# ZC2HC1A (Uncharacterized protein), Gallus gallus

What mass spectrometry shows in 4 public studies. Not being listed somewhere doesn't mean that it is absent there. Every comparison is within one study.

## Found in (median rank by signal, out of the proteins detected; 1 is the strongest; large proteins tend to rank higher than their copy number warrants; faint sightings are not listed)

* brain: #1300 of 6300 (1 study)
* bursa of Fabricius (Gallus gallus with Reticuloendotheliosis virus): #3700 of 5600 (1 study)
* chondrogenic micromass culture: #3900 of 5900 (1 study)

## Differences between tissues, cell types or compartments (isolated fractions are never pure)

* Gallus gallus embryo cells; migrasomes (collagen) vs cell body: 1.4x higher (n=3)